**At3g05230 (Signal peptidase complex subunit 3A) in Arabidopsis thaliana [Q9MA96]**

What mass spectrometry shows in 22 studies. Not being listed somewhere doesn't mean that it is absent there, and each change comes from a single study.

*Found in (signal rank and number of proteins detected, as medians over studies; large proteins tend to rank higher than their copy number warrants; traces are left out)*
• mature pollen: #580 of 3700 (1 study)
• root: #1700 of 6600 (5 studies, 1700 to 4700)
• whole plant: #2300 of 6500 (3 studies, 2000 to 4400)
• shoot: #2300 of 6000 (3 studies, 1200 to 2600)
• rosette: #2100 of 4600 (2 studies, 1900 to 2400)
• seedling: #2200 of 4800 (6 studies, 1700 to 3800)
• seed: #3300 of 7800 (1 study)

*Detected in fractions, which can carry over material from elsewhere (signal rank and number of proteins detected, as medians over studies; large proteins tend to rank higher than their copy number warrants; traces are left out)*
• seed, polysomes: #1000 of 5300 (1 study)
• root, plasma membrane: #1400 of 4800 (1 study)

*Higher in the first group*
• var1-1 mutant vs wild type, under cold stress at 12 °C [whole Arabidopsis thaliana plants]: 1.7x (n=3)

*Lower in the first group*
• Cvi-0 vs Col-0, imbibed seeds, polysomal fraction [seeds of Arabidopsis thaliana accession Cvi-0 vs seeds of Arabidopsis thaliana accession Col-0]: 2.1x (n=3)
• 150 mM NaCl for 2 days vs untreated, in Col-0 [seedlings of Arabidopsis thaliana Col-0]: quantified only in Col-0 control (n=3)

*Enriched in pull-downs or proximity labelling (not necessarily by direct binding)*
• TurboID-ROP6 pull-down vs TurboID-YFP alone, both mock-treated [streptavidin pull-downs from 7-day-old Arabidopsis thaliana seedlings expressing TurboID-Venus-ROP6 vs streptavidin pull-downs from 7-day-old Arabidopsis thaliana seedlings expressing TurboID-YFP]: quantified only in ROP6 mock (n=3)